== Rattus norvegicus Apoe (Apolipoprotein E) ==

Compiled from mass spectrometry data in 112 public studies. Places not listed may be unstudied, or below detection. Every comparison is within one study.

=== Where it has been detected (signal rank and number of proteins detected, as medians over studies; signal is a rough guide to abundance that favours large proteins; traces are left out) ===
cerebrospinal fluid: #4 of 730 (2 studies, 3 to 6)
blood serum: #14 of 660 (2 studies, 13 to 16)
blood: #37 of 1400 (1 study)
visual cortex: #85 of 1900 (1 study)
primitive heart tube: #170 of 7100 (1 study)
blood plasma: #31 of 230 (3 studies, 13 to 33)
cerebellum molecular layer: #170 of 5100 (1 study)
cochlea: #110 of 2000 (1 study)
cerebral cortex: #150 of 3900 (1 study)
lung: #170 of 5100 (3 studies, 86 to 260)
cerebellar white matter: #180 of 4900 (1 study)
skin: #76 of 780 (1 study)
liver microtissues: #81 of 880 (1 study)
urine: #120 of 1900 (1 study)
nucleus accumbens: #260 of 5900 (2 studies, 150 to 370)
right atrium: #270 of 5700 (1 study)
cortical neurons: #210 of 3300 (2 studies, 180 to 240)
left atrium: #280 of 5600 (1 study)
medial prefrontal cortex: #280 of 4500 (1 study)
heart primordium: #360 of 7200 (1 study)
biotube graft: #190 of 1600 (1 study)
hippocampus: #340 of 4200 (10 studies, middle half 300 to 440)
brain: #300 of 3000 (8 studies, middle half 220 to 350)
liver: #310 of 3300 (13 studies, middle half 220 to 340)
heart: #330 of 3100 (12 studies, middle half 190 to 510)
neocortex: #340 of 3300 (1 study)
kidney: #390 of 4000 (6 studies, 350 to 450)
left ventricle: #470 of 5400 (1 study)
frontal cortex: #490 of 5800 (2 studies, 220 to 760)
primary hepatocytes: #310 of 2200 (1 study)
spleen: #340 of 2600 (1 study)
bronchoalveolar lavage fluid: #150 of 470 (1 study)
heart ventricle: #320 of 2100 (1 study)
testis: #410 of 3000 (4 studies, 190 to 830)
medial amygdala: #510 of 4500 (1 study)
heart left ventricle: #430 of 3300 (5 studies, 270 to 860)
glomerulus: #600 of 6200 (1 study)
right ventricle: #430 of 3200 (2 studies, 400 to 460)
trigeminal ganglion: #550 of 4800 (1 study)
saliva: #160 of 360 (1 study)
skeletal muscle: #460 of 2600 (2 studies, 430 to 490)
prostate: #580 of 3900 (1 study)
kidney tubules: #780 of 5900 (1 study)
spinal cord: #780 of 5500 (4 studies, 290 to 930)
thymus: #670 of 3800 (1 study)
submandibular gland: #770 of 4700 (1 study)
tibialis anterior muscle: #290 of 640 (1 study)
ovary: #600 of 2400 (1 study)
periodontal ligament: #320 of 600 (1 study)
neurointermediate lobe of pituitary: #1100 of 7400 (2 studies, 990 to 1300)
lateral septum: #840 of 3800 (1 study)
atrial cardiomyocytes: #920 of 4400 (1 study)
ependymal cells: #550 of 1100 (1 study)
spinal dorsal horn: #720 of 1700 (1 study)
muscle: #710 of 1400 (1 study)
colon: #830 of 1800 (1 study)
oligodendrocyte precursor cells: #1400 of 3400 (1 study)
cardiomyocyte-neuron co-culture: #1300 of 2500 (1 study)
cardiomyocytes: #2000 of 4000 (1 study)
bone marrow mesenchymal stromal cells: #3600 of 7300 (1 study)

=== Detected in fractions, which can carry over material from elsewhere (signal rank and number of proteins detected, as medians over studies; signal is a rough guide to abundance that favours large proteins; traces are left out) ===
blood plasma, depleted of abundant proteins: #4 of 270 (3 studies, 3 to 16)
primary hepatocytes, culture medium: #8 of 720 (1 study)
BxPC-3 cells, extracellular vesicles (Homo sapiens with Rattus norvegicus): #33 of 960 (1 study)
liver, microsomes: #300 of 5400 (1 study)
right ventricle, mitochondria: #210 of 2500 (1 study)
urine, extracellular vesicles: #100 of 410 (1 study)
neonatal ventricular myocytes, culture medium: #140 of 620 (1 study)
prefrontal cortex, non-synaptic mitochondria: #180 of 960 (1 study)
brain, synaptic vesicles: #290 of 2300 (2 studies, 190 to 390)
cultured neurons, membranes: #340 of 2300 (1 study)
hippocampus, synaptosomes: #340 of 2100 (1 study)
prefrontal cortex, synaptosol: #230 of 850 (1 study)
prefrontal cortex, cytosol: #280 of 1200 (2 studies)
striatum, membranes: #400 of 2400 (1 study)
cardiomyocytes, membranes and myofilaments: #410 of 1500 (1 study)
frontal cortex, synaptosomes: #910 of 6700 (1 study)
prefrontal cortex, synaptosomes: #470 of 1800 (1 study)
hippocampus, synaptoneurosomes: #850 of 3800 (1 study)

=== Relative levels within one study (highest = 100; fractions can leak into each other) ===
liver 100, heart 95, lung 64, brain 58, down to skeletal muscle 22
lung 100, kidney 36, skeletal muscle 28, testis 11
microvascular fragment spheroids 100, tumor cell spheroids 33, angiotumoroids 7

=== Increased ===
hypoxia-ischemia with placebo vs sham surgery [right brain hemisphere of postnatal day 7 Wistar rat pups]: 2.4× (n=12)
MCAO with 7 days reperfusion vs sham [right cerebral cortex of adult rats]: 4.1× (n=4)
MCAO with 14 days reperfusion vs sham [right cerebral cortex of adult rats]: 3.4× (n=4)
4 h after 13.5 min ischemia-reperfusion vs early time point, without preconditioning [left ventricular myocardium of adult male Sprague-Dawley rats]: 2.5× (n=8)
NHE6 knockout vs wild type [hippocampus of young (1.5-month-old) male rats]: 1.9× (n=7)
NHE6 knockout vs wild type [hippocampus of 8.5-month-old male rats]: 1.7× (n=7)
3 h after oleic acid vs before treatment [lung tissue of rats]: 3.5× (n=3)
6 h after oleic acid vs before treatment [lung tissue of rats]: 3.4× (n=3)

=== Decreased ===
angiotumoroid (tumor cells plus microvascular fragments) vs microvascular fragment spheroid [angiotumoroids of primary rat breast tumor cells co-cultured with adipose-derived microvascular fragments in low-attachment culture vs spheroids of rat adipose-derived microvascular fragments grown in low-attachment culture]: 12× (n=4)
ischemic preconditioning vs no preconditioning, 4 h after reperfusion from 13.5 min ischemia [left ventricular myocardium of adult male Sprague-Dawley rats]: 1.8× (n=8)
pork protein diet vs casein diet [liver of male Sprague-Dawley rats]: 1.9× (n=10)

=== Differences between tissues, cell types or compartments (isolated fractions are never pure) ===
synaptic vesicle fraction vs synaptosome fraction [Rattus norvegicus brain]: 6.6× higher (n=3)
brain vs liver [Rattus norvegicus]: 1.8× lower (n=3)
kidney vs liver [Rattus norvegicus]: 1.8× lower (n=3)
left atrium vs left ventricle [heart tissue of rats]: 1.6× higher (n=3)
lung vs kidney [Rattus norvegicus]: 2.6× higher (n=4)
skeletal muscle vs liver, both fresh frozen [Rattus norvegicus]: 6.8× lower (n=4)
skeletal muscle vs heart [Rattus norvegicus]: 3.7× lower (n=8, technical repeats)
testis vs liver, both fresh frozen [Rattus norvegicus]: 2.6× lower (n=4)
testis vs kidney [Rattus norvegicus]: 3.1× lower (n=4)